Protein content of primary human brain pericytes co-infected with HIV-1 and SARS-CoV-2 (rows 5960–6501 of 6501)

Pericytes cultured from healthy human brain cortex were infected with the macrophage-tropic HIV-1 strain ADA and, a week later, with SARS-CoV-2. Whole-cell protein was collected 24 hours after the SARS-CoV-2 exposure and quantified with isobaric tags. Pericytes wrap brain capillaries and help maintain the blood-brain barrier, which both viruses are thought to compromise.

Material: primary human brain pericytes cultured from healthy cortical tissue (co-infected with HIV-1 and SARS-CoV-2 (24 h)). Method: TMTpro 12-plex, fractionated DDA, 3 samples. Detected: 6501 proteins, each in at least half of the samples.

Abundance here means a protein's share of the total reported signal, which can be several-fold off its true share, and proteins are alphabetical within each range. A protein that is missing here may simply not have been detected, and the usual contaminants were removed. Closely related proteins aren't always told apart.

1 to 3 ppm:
3-ketoacyl-CoA thiolase, mitochondrial (ACAA2); Prostatic acid phosphatase (ACP3); Actin, alpha skeletal muscle (ACTA1); Actin, alpha cardiac muscle 1 (ACTC1); Alpha-actinin-3 (ACTN3); A disintegrin and metalloproteinase with thrombospondin motifs 1 (ADAMTS1); Probable inactive tRNA-specific adenosine deaminase-like protein 3 (ADAT3); Adenylate cyclase type 5 (ADCY5); Adenylate cyclase type 7 (ADCY7); Adhesion G protein-coupled receptor E2 (ADGRE2); Adenylosuccinate synthetase isozyme 1 (ADSS1); AFG1-like ATPase (AFG1L); Transcription factor Gibbin (AHDC1); Adenylate kinase isoenzyme 5 (AK5); A-kinase anchor protein 10, mitochondrial (AKAP10); Mitochondrial 10-formyltetrahydrofolate dehydrogenase (ALDH1L2); Anaphase-promoting complex subunit 16 (ANAPC16); Angiopoietin-related protein 4 (ANGPTL4); Ankyrin repeat domain-containing protein 11 (ANKRD11); Ankyrin repeat domain-containing protein 35 (ANKRD35); Amine oxidase [copper-containing] 2 (AOC2); Aldehyde oxidase (AOX1); AP-1 complex subunit sigma-2 (AP1S2); AP-1 complex subunit sigma-3 (AP1S3); Amyloid-beta A4 precursor protein-binding family A member 3 (APBA3); Rho guanine nucleotide exchange factor 18 (ARHGEF18); AT-rich interactive domain-containing protein 4B (ARID4B); Cyclic AMP-dependent transcription factor ATF-2 (ATF2); Cyclic AMP-dependent transcription factor ATF-7 (ATF7).
Autophagy-related protein 13 (ATG13); Polyamine-transporting ATPase 13A3 (ATP13A3); Sodium/potassium-transporting ATPase subunit alpha-4 (ATP1A4); Sarcoplasmic/endoplasmic reticulum calcium ATPase 1 (ATP2A1); UDP-GlcNAc:betaGal beta-1,3-N-acetylglucosaminyltransferase 9 (B3GNT9); BBSome complex member BBS2 (BBS2); Cholinesterase (BCHE); D-beta-hydroxybutyrate dehydrogenase, mitochondrial (BDH1); Protein bicaudal D homolog 1 (BICD1); Breast cancer metastasis-suppressor 1 (BRMS1); Protein C1orf43 (C1orf43); UPF0489 protein C5orf22 (C5orf22); Bombesin receptor-activated protein C6orf89 (C6orf89); Caspase activity and apoptosis inhibitor 1 (CAAP1); Calcineurin-binding protein cabin-1 (CABIN1); Caskin-2 (CASKIN2); E3 ubiquitin-protein ligase CBL-B (CBLB); Protein CC2D2B (CC2D2B); Putative coiled-coil domain-containing protein 144C (CCDC144CP); Coiled-coil domain-containing protein 57 (CCDC57); Cyclin-L1 (CCNL1); Centriolar coiled-coil protein of 110 kDa (CCP110); Cyclin-dependent kinase 11A (CDK11A); Cyclin-dependent kinase 17 (CDK17); Mitochondrial tRNA methylthiotransferase CDK5RAP1 (CDK5RAP1); Cell adhesion molecule-related/down-regulated by oncogenes (CDON); Centrosomal protein of 63 kDa (CEP63); Centrin-3 (CETN3); Chromodomain-helicase-DNA-binding protein 1-like (CHD1L).
Chromodomain-helicase-DNA-binding protein 3 (CHD3); Chondroitin sulfate synthase 2 (CHPF); Chromosome transmission fidelity protein 18 homolog (CHTF18); H(+)/Cl(-) exchange transporter 6 (CLCN6); Calmegin (CLGN); Chloride intracellular channel protein 2 (CLIC2); Citramalyl-CoA lyase, mitochondrial (CLYBL); Metal transporter CNNM3 (CNNM3); Metal transporter CNNM4 (CNNM4); CCR4-NOT transcription complex subunit 4 (CNOT4); Procollagen galactosyltransferase 2 (COLGALT2); COMM domain-containing protein 1 (COMMD1); COMM domain-containing protein 7 (COMMD7); 2-methoxy-6-polyprenyl-1,4-benzoquinol methylase, mitochondrial (COQ5); Atypical kinase COQ8A, mitochondrial (COQ8A); CREB-regulated transcription coactivator 1 (CRTC1); CREB-regulated transcription coactivator 2 (CRTC2); Chondroitin sulfate N-acetylgalactosaminyltransferase 1 (CSGALNACT1); Alpha-catulin (CTNNAL1); CUE domain-containing protein 1 (CUEDC1); Cytochrome P450 2U1 (CYP2U1); Cytochrome P450 4F12 (CYP4F12); D-2-hydroxyglutarate dehydrogenase, mitochondrial (D2HGDH); mRNA-decapping enzyme 1B (DCP1B); DNA damage-binding protein 2 (DDB2); ATP-dependent RNA helicase DDX19B (DDX19B); DENN domain-containing protein 4B (DENND4B); Protein DENND6A (DENND6A); D-glutamate cyclase, mitochondrial (DGLUCY).
Dihydroorotate dehydrogenase (quinone), mitochondrial (DHODH); Deoxyhypusine synthase (DHPS); Disks large homolog 3 (DLG3); Dystrophin (DMD); Protein kintoun (DNAAF2); Dynamin-3 (DNM3); Dedicator of cytokinesis protein 4 (DOCK4); Diphthine--ammonia ligase (DPH6); Protein C-mannosyl-transferase DPY19L3 (DPY19L3); Dystrobrevin beta (DTNB); ER degradation-enhancing alpha-mannosidase-like protein 2 (EDEM2); EEF1A lysine methyltransferase 2 (EEF1AKMT2); EEF1A lysine methyltransferase 4 (EEF1AKMT4); Eukaryotic translation initiation factor 1A, Y-chromosomal (EIF1AY); Eukaryotic translation initiation factor 1b (EIF1B); RNA polymerase II elongation factor ELL2 (ELL2); Ectonucleoside triphosphate diphosphohydrolase 4 (ENTPD4); Histone acetyltransferase p300 (EP300); Glutamate-rich protein 1 (ERICH1); Protein FAM185A (FAM185A); Protein FAM98C (FAM98C); Fanconi anemia group I protein (FANCI); F-box/LRR-repeat protein 18 (FBXL18); F-box/LRR-repeat protein 20 (FBXL20); F-box only protein 2 (FBXO2); F-box only protein 3 (FBXO3); FHF complex subunit HOOK-interacting protein 2B (FHIP2B); Protein farnesyltransferase subunit beta (FNTB); Fos-related antigen 1 (FOSL1).
Folylpolyglutamate synthase, mitochondrial (FPGS); Gag-Pol polyprotein (gag-pol) from Human immunodeficiency virus type 1 group O; Galactocerebrosidase (GALC); Galactose mutarotase (GALM); Golgi-associated kinase 1B (GASK1B); Guanylate-binding protein 7 (GBP7); Lysophospholipase D GDPD1 (GDPD1); Gem-associated protein 2 (GEMIN2); Transcriptional activator GLI3 (GLI3); Glycosyltransferase 8 domain-containing protein 2 (GLT8D2); Guanine nucleotide-binding protein subunit beta-like protein 1 (GNB1L); Glycerophosphocholine phosphodiesterase GPCPD1 (GPCPD1); GPN-loop GTPase 3 (GPN3); Golgi pH regulator B (GPR89B); Protein Aster-A (GRAMD1A); Beta-adrenergic receptor kinase 1 (GRK2); G protein-coupled receptor kinase 6 (GRK6); Genetic suppressor element 1 (GSE1); General transcription factor 3C polypeptide 6 (GTF3C6); 5-taurinomethyluridine-[tRNA] synthase subunit GTPB3, mitochondrial (GTPBP3); Very-long-chain (3R)-3-hydroxyacyl-CoA dehydratase 4 (HACD4); HAUS augmin-like complex subunit 4 (HAUS4); HEAT repeat-containing protein 6 (HEATR6); Probable E3 ubiquitin-protein ligase HECTD4 (HECTD4); Probable E3 ubiquitin-protein ligase HERC1 (HERC1); HIG1 domain family member 1A, mitochondrial (HIGD1A); HLA class I histocompatibility antigen, alpha chain G (HLA-G); Abasic site processing protein HMCES (HMCES); HMG domain-containing protein 4 (HMGXB4).
BLOC-2 complex member HPS3 (HPS3); Little elongation complex subunit 1 (ICE1); Intraflagellar transport protein 70A (IFT70A); Insulin-like growth factor 2 mRNA-binding protein 1 (IGF2BP1); Interleukin-17 receptor C (IL17RC); Inner centromere protein (INCENP); Inositol polyphosphate 4-phosphatase type II (INPP4B); Interferon regulatory factor 7 (IRF7); Insulin receptor substrate 1 (IRS1); Integrin beta-8 (ITGB8); Junction-mediating and -regulatory protein (JMY); Junctophilin-3 (JPH3); Transcription factor JunD (JUND); Histone acetyltransferase KAT7 (KAT7); BTB/POZ domain-containing protein KCTD18 (KCTD18); Lysine-specific demethylase 5A (KDM5A); Lysine-specific demethylase 5C (KDM5C); Kinesin heavy chain isoform 5C (KIF5C); Kinesin-like protein KIFC1 (KIFC1); Krueppel-like factor 16 (KLF16); Kelch domain-containing protein 8B (KLHDC8B); Histone-lysine N-methyltransferase 2A (KMT2A); Histone-lysine N-methyltransferase 2B (KMT2B); Histone-lysine N-methyltransferase 2D (KMT2D); Putative beta-lactamase-like 1 (LACTBL1); Laminin subunit alpha-3 (LAMA3); Leukemia inhibitory factor receptor (LIFR); DNA ligase 4 (LIG4); G-protein coupled receptor-associated protein LMBRD2 (LMBRD2).
Protein-lysine 6-oxidase (LOX); Lysyl oxidase homolog 1 (LOXL1); Leucine-rich repeat and calponin homology domain-containing protein 4 (LRCH4); Low-density lipoprotein receptor-related protein 8 (LRP8); Leucine-rich repeat-containing protein 58 (LRRC58); Mucosa-associated lymphoid tissue lymphoma translocation protein 1 (MALT1); Alpha-mannosidase 2x (MAN2A2); MAP/microtubule affinity-regulating kinase 3 (MARK3); Microtubule-associated serine/threonine-protein kinase 2 (MAST2); MAU2 chromatid cohesion factor homolog (MAU2); Methyl-CpG-binding domain protein 4 (MBD4); Mediator of RNA polymerase II transcription subunit 19 (MED19); Myocyte-specific enhancer factor 2D (MEF2D); Multiple epidermal growth factor-like domains protein 8 (MEGF8); RNA N(6)-adenosine-methyltransferase METTL16 (METTL16); MAX gene-associated protein (MGA); [F-actin]-monooxygenase MICAL1 (MICAL1); [F-actin]-monooxygenase MICAL3 (MICAL3); Probable E3 ubiquitin-protein ligase MID2 (MID2); MORC family CW-type zinc finger protein 4 (MORC4); M-phase-specific PLK1-interacting protein (MPLKIP); Methionyl-tRNA formyltransferase, mitochondrial (MTFMT); Mitochondrial ribosome-associated GTPase 2 (MTG2); Phosphatidylinositol-3,5-bisphosphate 3-phosphatase MTMR14 (MTMR14); Mitochondrial ubiquitin ligase activator of NFKB 1 (MUL1); Multivesicular body subunit 12A (MVB12A); Matrix-remodeling-associated protein 7 (MXRA7); Myosin-3 (MYH3); Myosin-4 (MYH4).
Myosin-6 (MYH6); Myosin regulatory light chain 2, ventricular/cardiac muscle isoform (MYL2); Unconventional myosin-XIX (MYO19); Myopalladin (MYPN); N-alpha-acetyltransferase 40 (NAA40); NGFI-A-binding protein 1 (NAB1); NGFI-A-binding protein 2 (NAB2); Nuclear receptor coactivator 2 (NCOA2); Nuclear receptor coactivator 4 (NCOA4); Serine/threonine-protein kinase Nek6 (NEK6); Neogenin (NEO1); Nestin (NES); Non-homologous end-joining factor 1 (NHEJ1); NLR family member X1 (NLRX1); Nucleoside diphosphate kinase 6 (NME6); Nicotinamide riboside kinase 1 (NMRK1); Nocturnin (NOCT); Neurogenic locus notch homolog protein 1 (NOTCH1); Nephrocystin-3 (NPHP3); GATOR1 complex protein NPRL3 (NPRL3); COUP transcription factor 2 (NR2F2); NTF2-related export protein 1 (NXT1); Out at first protein homolog (OAF); ORM1-like protein 3 (ORMDL3); Esterase OVCA2 (OVCA2); PPP2R1A-PPP2R2A-interacting phosphatase regulator 1 (PABIR1); Phosphofurin acidic cluster sorting protein 2 (PACS2); Beta-parvin (PARVB); Protocadherin gamma-A10 (PCDHGA10).
Protocadherin gamma-A11 (PCDHGA11); Protocadherin gamma-A7 (PCDHGA7); Protocadherin gamma-B1 (PCDHGB1); PDZ domain-containing protein 8 (PDZD8); Period circadian protein homolog 1 (PER1); 6-phosphofructo-2-kinase/fructose-2,6-bisphosphatase 2 (PFKFB2); Probable phosphoglycerate mutase 4 (PGAM4); Post-GPI attachment to proteins factor 6 (PGAP6); Pyroglutamyl-peptidase 1 (PGPEP1); PHD finger protein 1 (PHF1); E3 SUMO-protein ligase PIAS1 (PIAS1); Phosphatidylinositol 4,5-bisphosphate 3-kinase catalytic subunit beta isoform (PIK3CB); Pyruvate kinase PKLR (PKLR); Secretory phospholipase A2 receptor (PLA2R1); Urokinase plasminogen activator surface receptor (PLAUR); 1-phosphatidylinositol 4,5-bisphosphate phosphodiesterase delta-4 (PLCD4); Pleckstrin homology domain-containing family A member 3 (PLEKHA3); Phospholipid transfer protein (PLTP); Plexin-A3 (PLXNA3); Phosphomannomutase 1 (PMM1); Paraneoplastic antigen Ma1 (PNMA1); Patatin-like phospholipase domain-containing protein 4 (PNPLA4); DNA polymerase alpha catalytic subunit (POLA1); DNA polymerase epsilon subunit 4 (POLE4); DNA polymerase lambda (POLL); Protein O-linked-mannose beta-1,2-N-acetylglucosaminyltransferase 1 (POMGNT1); Protein O-mannose kinase (POMK); POTE ankyrin domain family member J (POTEJ); Serine/threonine-protein phosphatase PP1-gamma catalytic subunit (PPP1CC).
Protein phosphatase 1 regulatory subunit 12B (PPP1R12B); Serine/threonine-protein phosphatase 2A 55 kDa regulatory subunit B delta isoform (PPP2R2D); Serine/threonine-protein phosphatase 2A 56 kDa regulatory subunit beta isoform (PPP2R5B); Serine/threonine-protein phosphatase 2B catalytic subunit gamma isoform (PPP3CC); 5'-AMP-activated protein kinase subunit beta-1 (PRKAB1); 5'-AMP-activated protein kinase subunit beta-2 (PRKAB2); 5'-AMP-activated protein kinase subunit gamma-2 (PRKAG2); Peroxiredoxin-like 2C (PRXL2C); Proteasome assembly chaperone 4 (PSMG4); Polypyrimidine tract-binding protein 2 (PTBP2); Pentatricopeptide repeat-containing protein 1, mitochondrial (PTCD1); Receptor-type tyrosine-protein phosphatase R (PTPRR); Pseudouridylate synthase PUS7L (PUS7L); Pygopus homolog 2 (PYGO2); Pyrin and HIN domain-containing protein 1 (PYHIN1); Pyridine nucleotide-disulfide oxidoreductase domain-containing protein 2 (PYROXD2); R3H and coiled-coil domain-containing protein 1 (R3HCC1); Coiled-coil domain-containing protein R3HCC1L (R3HCC1L); Rab11 family-interacting protein 2 (RAB11FIP2); Ras-related protein Rab-30 (RAB30); Retinoic acid-induced protein 1 (RAI1); Transcription factor RelB (RELB); Arginine-glutamic acid dipeptide repeats protein (RERE); Reticulophagy regulator 1 (RETREG1); Riboflavin kinase (RFK); Ral guanine nucleotide dissociation stimulator-like 2 (RGL2); RANBP2-like and GRIP domain-containing protein 1 (RGPD1); Regulator of G-protein signaling 17 (RGS17); RAB7A-interacting MON1-CCZ1 complex subunit 1 (RIMOC1).
Serine/threonine-protein kinase RIO2 (RIOK2); GTP-binding protein Rit1 (RIT1); 2-5A-dependent ribonuclease (RNASEL); Ribosomal protein S6 kinase beta-2 (RPS6KB2); Ribosomal protein S6 kinase delta-1 (RPS6KC1); Mitochondrial mRNA pseudouridine synthase RPUSD3 (RPUSD3); Ras-related GTP-binding protein B (RRAGB); RING finger and SPRY domain-containing protein 1 (RSPRY1); Protein Smaug homolog 1 (SAMD4A); Myotubularin-related protein 13 (SBF2); SEC14-like protein 3 (SEC14L3); Ethanolaminephosphotransferase 1 (SELENOI); Protein adenylyltransferase SelO, mitochondrial (SELENOO); Sentrin-specific protease 1 (SENP1); Sentrin-specific protease 3 (SENP3); Selenide, water dikinase 2 (SEPHS2); Septin-6 (SEPTIN6); Serine incorporator 3 (SERINC3); Plasminogen activator inhibitor 2 (SERPINB2); Sestrin-3 (SESN3); Sphingosine-1-phosphate phosphatase 1 (SGPP1); SH3 domain-binding protein 5-like (SH3BP5L); SH3 domain-containing protein 19 (SH3D19); SHC SH2 domain-binding protein 1 (SHCBP1); SUMO-interacting motif-containing protein 1 (SIMC1); Spindle and kinetochore-associated protein 3 (SKA3); Excitatory amino acid transporter 3 (SLC1A1); Excitatory amino acid transporter 1 (SLC1A3); Solute carrier family 22 member 3 (SLC22A3).
Mitochondrial ornithine transporter 1 (SLC25A15); Peroxisomal membrane protein PMP34 (SLC25A17); Solute carrier family 25 member 32 (SLC25A32); Zinc transporter 6 (SLC30A6); Adenosine 3'-phospho 5'-phosphosulfate transporter 2 (SLC35B3); Neutral amino acid transporter 9 (SLC38A9); Sodium/hydrogen exchanger 6 (SLC9A6); SWI/SNF-related matrix-associated actin-dependent regulator of chromatin subfamily A-like protein 1 (SMARCAL1); Zinc finger protein SNAI1 (SNAI1); Clathrin coat assembly protein AP180 (SNAP91); Smad nuclear-interacting protein 1 (SNIP1); U11/U12 small nuclear ribonucleoprotein 48 kDa protein (SNRNP48); Sorting nexin-14 (SNX14); Transcription factor SOX-6 (SOX6); Transcription factor Sp9 (SP9); Sperm-associated antigen 1 (SPAG1); Sperm-associated antigen 5 (SPAG5); Spatacsin (SPG11); Serine palmitoyltransferase 3 (SPTLC3); Sterol regulatory element-binding protein 1 (SREBF1); Single-stranded DNA-binding protein 2 (SSBP2); Protein phosphatase Slingshot homolog 1 (SSH1); Lactosylceramide alpha-2,3-sialyltransferase (ST3GAL5); Signal transducer and activator of transcription 5A (STAT5A); Stonin-2 (STON2); Sin3 histone deacetylase corepressor complex component SDS3 (SUDS3); Synaptojanin-1 (SYNJ1); KICSTOR complex protein SZT2 (SZT2); Transcription initiation factor TFIID subunit 1-like (TAF1L).
Transcription initiation factor TFIID subunit 2 (TAF2); Transcription initiation factor TFIID subunit 5 (TAF5); TAF6-like RNA polymerase II p300/CBP-associated factor-associated factor 65 kDa subunit 6L (TAF6L); Transgelin-3 (TAGLN3); TBC1 domain family member 7 (TBC1D7); Terminal nucleotidyltransferase 5A (TENT5A); Transforming growth factor beta receptor type 3 (TGFBR3); Thrombomodulin (THBD); Protein THEMIS2 (THEMIS2); Serine/threonine-protein kinase tousled-like 1 (TLK1); BOS complex subunit TMEM147 (TMEM147); Endosomal/lysosomal proton channel TMEM175 (TMEM175); Transmembrane protein 51 (TMEM51); Transmembrane protein with metallophosphoesterase domain (TMPPE); Tumor necrosis factor alpha-induced protein 3 (TNFAIP3); Tumor necrosis factor receptor superfamily member 6B (TNFRSF6B); Protein Tob2 (TOB2); TOX high mobility group box family member 2 (TOX2); Tumor protein p53-inducible protein 11 (TP53I11); TNF receptor-associated factor 6 (TRAF6); E3 ubiquitin-protein ligase TRAF7 (TRAF7); E3 ubiquitin-protein ligase TRIM65 (TRIM65); tRNA dimethylallyltransferase (TRIT1); Testis-specific Y-encoded-like protein 2 (TSPYL2); Tetratricopeptide repeat protein 39B (TTC39B); Tetratricopeptide repeat protein 7B (TTC7B); TELO2-interacting protein 2 (TTI2); Tubulin beta-4A chain (TUBB4A); Tubulin beta-8 chain (TUBB8).
Tubby-related protein 3 (TULP3); Ubiquitin-associated domain-containing protein 1 (UBAC1); Ubiquitin-conjugating enzyme E2 L5 (UBE2L5); Ubiquitin-protein ligase E3B (UBE3B); UBX domain-containing protein 2A (UBXN2A); Up-regulator of cell proliferation (URGCP); UDP-glucuronic acid decarboxylase 1 (UXS1); Vascular endothelial zinc finger 1 (VEZF1); Vacuolar protein sorting-associated protein 37B (VPS37B); Actin-binding protein WASF1 (WASF1); WAS protein family homolog 6 (WASH6P); WD repeat and FYVE domain-containing protein 3 (WDFY3); WD repeat-containing protein 19 (WDR19); WD repeat-containing protein 35 (WDR35); Telomerase Cajal body protein 1 (WRAP53); Xylulose kinase (XYLB); YEATS domain-containing protein 2 (YEATS2); Protein YIPF6 (YIPF6); Zinc finger and BTB domain-containing protein 38 (ZBTB38); Palmitoyltransferase ZDHHC17 (ZDHHC17); Zinc finger protein ZFP2 (ZFP2); Zinc finger protein 22 (ZNF22); Zinc finger protein 233 (ZNF233); Zinc finger protein 280C (ZNF280C); Zinc finger protein 281 (ZNF281); Zinc finger protein 444 (ZNF444); Zinc finger protein 470 (ZNF470); Zinc finger protein 48 (ZNF48); Zinc finger protein 567 (ZNF567).
Zinc finger protein 611 (ZNF611); Zinc finger protein 629 (ZNF629); Zinc finger protein 691 (ZNF691); Zinc finger protein 768 (ZNF768); Zinc finger HIT domain-containing protein 2 (ZNHIT2); Zinc finger and SCAN domain-containing protein 31 (ZSCAN31); Protein zyg-11 homolog B (ZYG11B); Zinc finger ZZ-type and EF-hand domain-containing protein 1 (ZZEF1).

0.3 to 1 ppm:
ABC-type organic anion transporter ABCA8 (ABCA8); Lysophosphatidic acid phosphatase type 6 (ACP6); Adiponectin receptor protein 1 (ADIPOR1); Adenosylhomocysteinase 3 (AHCYL2); AP-3 complex subunit mu-2 (AP3M2); Rho guanine nucleotide exchange factor 6 (ARHGEF6); Phospholipid-transporting ATPase IF (ATP11B); BAG family molecular chaperone regulator 4 (BAG4); Bridge-like lipid transfer protein family member 2 (BLTP2); Bromodomain-containing protein 1 (BRD1); C2 domain-containing protein 3 (C2CD3); Calcium/calmodulin-dependent protein kinase type II subunit beta (CAMK2B); Caspase-2 (CASP2); Cell division cycle-associated protein 2 (CDCA2).
Centrosomal protein of 135 kDa (CEP135); Centrosomal protein of 85 kDa (CEP85); Centrosomal protein of 97 kDa (CEP97); Chloride intracellular channel protein 5 (CLIC5); Cordon-bleu protein-like 1 (COBLL1); Cyclic AMP-responsive element-binding protein 3-like protein 3 (CREB3L3); Cytochrome P450 4F11 (CYP4F11); Discoidin domain-containing receptor 2 (DDR2); Probable ATP-dependent RNA helicase DDX4 (DDX4); Probable ATP-dependent RNA helicase DDX60-like (DDX60L); Myotonin-protein kinase (DMPK); DmX-like protein 2 (DMXL2); 2-(3-amino-3-carboxypropyl)histidine synthase subunit 2 (DPH2); Engulfment and cell motility protein 1 (ELMO1).
Ephrin type-A receptor 5 (EPHA5); Exocyst complex component 6 (EXOC6); Protein FAM193A (FAM193A); Protocadherin Fat 4 (FAT4); F-box only protein 28 (FBXO28); Guanylate-binding protein 3 (GBP3); Guanylate-binding protein 6 (GBP6); Glycerol-3-phosphate acyltransferase 3 (GPAT3); General transcription factor IIH subunit 1 (GTF2H1); Histone H3.1 (H3C1); Histone H3.2 (H3C15); Host cell factor 2 (HCFC2); Heat shock 70 kDa protein 6 (HSPA6); Little elongation complex subunit 2 (ICE2).
Intraflagellar transport protein 122 homolog (IFT122); Intraflagellar transport protein 57 homolog (IFT57); Inhibitor of nuclear factor kappa-B kinase subunit epsilon (IKBKE); Inhibitor of growth protein 1 (ING1); Phosphatidylinositide phosphatase SAC2 (INPP5F); Probable JmjC domain-containing histone demethylation protein 2C (JMJD1C); 2-oxoglutarate and iron-dependent oxygenase JMJD4 (JMJD4); ER lumen protein-retaining receptor 3 (KDELR3); Krueppel-like factor 12 (KLF12); Kynurenine--oxoglutarate transaminase 1 (KYAT1); La-related protein 1B (LARP1B); La-related protein 6 (LARP6); Serine/threonine-protein kinase LATS1 (LATS1); Leukocyte receptor cluster member 8 (LENG8).
Transcription factor MafF (MAFF); Mitogen-activated protein kinase kinase kinase 4 (MAP3K4); C-Jun-amino-terminal kinase-interacting protein 3 (MAPK8IP3); Mediator of RNA polymerase II transcription subunit 13 (MED13); Myosin-13 (MYH13); Neurobeachin (NBEA); Neurocalcin-delta (NCALD); Nuclear receptor coactivator 1 (NCOA1); BOS complex subunit NOMO2 (NOMO2); Nuclear receptor subfamily 2 group F member 6 (NR2F6); NTF2-related export protein 2 (NXT2); Oxysterol-binding protein-related protein 10 (OSBPL10); PAN2-PAN3 deadenylation complex catalytic subunit PAN2 (PAN2); Poly(A) polymerase gamma (PAPOLG).
Protocadherin gamma-B2 (PCDHGB2); Protocadherin gamma-B7 (PCDHGB7); Polyhomeotic-like protein 3 (PHC3); E3 SUMO-protein ligase PIAS2 (PIAS2); DNA polymerase delta subunit 4 (POLD4); DNA-directed RNA polymerase, mitochondrial (POLRMT); POTE ankyrin domain family member F (POTEF); Serine protease 23 (PRSS23); RNA-binding protein 47 (RBM47); RecQ-mediated genome instability protein 1 (RMI1); E3 ubiquitin-protein ligase NRDP1 (RNF41); Putative ribosomal protein uL10-like (RPLP0P6); Protein RUFY3 (RUFY3); Ryanodine receptor 1 (RYR1).
Protein transport protein Sec61 subunit gamma (SEC61G); Semaphorin-4C (SEMA4C); Pigment epithelium-derived factor (SERPINF1); Histone-lysine N-methyltransferase SETMAR (SETMAR); Solute carrier family 22 member 15 (SLC22A15); Sodium/hydrogen exchanger 9B2 (SLC9B2); Sorting nexin-24 (SNX24); Stromal interaction molecule 2 (STIM2); TBC1 domain family member 9 (TBC1D9); Transcription elongation factor A protein 2 (TCEA2); Transcriptional enhancer factor TEF-5 (TEAD3); Transmembrane protein 39A (TMEM39A); Tropomyosin beta chain (TPM2); E3 ubiquitin ligase TRAF3IP2 (TRAF3IP2).
Tripartite motif-containing protein 2 (TRIM2); Splicing factor U2AF 26 kDa subunit (U2AF1L4); Ubiquitin-conjugating enzyme E2 E2 (UBE2E2); Ubiquitin carboxyl-terminal hydrolase 33 (USP33); Vesicle-associated membrane protein 5 (VAMP5); Zinc finger protein 82 homolog (ZFP82); Zinc finger FYVE domain-containing protein 26 (ZFYVE26); Zinc finger protein 131 (ZNF131); Zinc finger protein 143 (ZNF143); Zinc finger protein 621 (ZNF621).

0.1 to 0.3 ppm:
Cysteine protease ATG4B (ATG4B); Calcium-binding protein 39-like (CAB39L); Chromodomain-helicase-DNA-binding protein 9 (CHD9); Death-associated protein kinase 2 (DAPK2); Rho GTPase-activating protein 7 (DLC1); Dystrobrevin alpha (DTNA); Elongation factor 1-alpha 2 (EEF1A2); Homocysteine-responsive endoplasmic reticulum-resident ubiquitin-like domain member 1 protein (HERPUD1); Membrane-associated guanylate kinase, WW and PDZ domain-containing protein 1 (MAGI1); Serine/threonine-protein kinase MARK1 (MARK1); NEDD4-binding protein 2-like 2 (N4BP2L2); Nucleus accumbens-associated protein 2 (NACC2); Pantothenate kinase 3 (PANK3).
Pre-B-cell leukemia transcription factor 2 (PBX2); Phosphatidylinositol 3,4,5-trisphosphate-dependent Rac exchanger 1 protein (PREX1); Cohesin subunit SA-3 (STAG3); TNFAIP3-interacting protein 2 (TNIP2); Tubulin beta 8B (TUBB8B); Ubiquitin carboxyl-terminal hydrolase 9Y (USP9Y).

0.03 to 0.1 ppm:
Alcohol dehydrogenase 1C (ADH1C).